Cfap52 Cilia- and flagella-associated protein 52, Mus musculus [Q5F201]

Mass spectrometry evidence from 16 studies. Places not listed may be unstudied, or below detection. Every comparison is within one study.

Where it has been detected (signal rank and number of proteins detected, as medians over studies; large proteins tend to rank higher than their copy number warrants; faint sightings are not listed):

* sperm: #400 of 4600 (2 studies, 230 to 560)
* round spermatids: #1300 of 6100 (2 studies, 1000 to 1600)
* testis: #1700 of 5200 (5 studies, 810 to 1900)
* alveolar type 2 cells: #1500 of 3700 (1 study)
* brain endothelial cells: #3100 of 7200 (1 study)
* forebrain: #3200 of 7600 (1 study)
* lung: #4500 of 7900 (3 studies, 3500 to 5400)

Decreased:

* Tmem232 knockout vs wild type [sperm from the cauda epididymis of 8-week-old male mice]: 2.4× (n=3)
* Mov10l1 conditional knockout vs littermate control [testes of adult mice]: 1.8× (n=5)